== dabA (Probable inorganic carbon transporter subunit DabA), Bacillus subtilis ==

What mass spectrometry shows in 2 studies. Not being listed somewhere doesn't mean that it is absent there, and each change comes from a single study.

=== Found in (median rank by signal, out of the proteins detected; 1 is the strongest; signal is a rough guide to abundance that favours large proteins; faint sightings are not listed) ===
pellicle biofilm; rank 1400 of 2500 (1 study)

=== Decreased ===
Bacillus subtilis PY79 wild-type cells; 3% ethanol (60 min) vs untreated: quantified only in WT untreated (n=3)
Bacillus subtilis PY79 cells with stop codons in rsbRA and rsbS and deletion of other stressosome components; 3% ethanol (60 min) vs untreated, in rsbRA/rsbS stop-codon strain: quantified only in Stop untreated (n=3)
pellicle biofilm of Bacillus subtilis NCIB 3610; 20 h vs 8 h of biofilm growth: 5.9-fold (n=3)
pellicle biofilm of Bacillus subtilis NCIB 3610; 32 h vs 8 h of biofilm growth: 2.7-fold (n=3)